**Vibrio cholerae rpsD (Small ribosomal subunit protein uS4)**

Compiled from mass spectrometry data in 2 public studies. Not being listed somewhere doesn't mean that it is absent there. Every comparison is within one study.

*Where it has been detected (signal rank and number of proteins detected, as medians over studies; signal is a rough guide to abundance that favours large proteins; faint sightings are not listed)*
- cultured cells  #13 of 2200 (1 study)

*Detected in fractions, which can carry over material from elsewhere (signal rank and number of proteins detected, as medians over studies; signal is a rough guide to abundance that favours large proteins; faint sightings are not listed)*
- cultured cells, membranes  #82 of 1700 (1 study)

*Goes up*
- luxO and hapR double knockout vs luxO knockout — Vibrio cholerae cells — 1.7-fold (n=4)

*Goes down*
- rpoN knockout vs wild type — Vibrio cholerae cells — 1.5-fold (n=4)
- luxO knockout vs wild type — Vibrio cholerae cells — 1.6-fold (n=4)
- hapR complemented vs parent strain — Vibrio cholerae N16961 cells — 1.3-fold (n=4)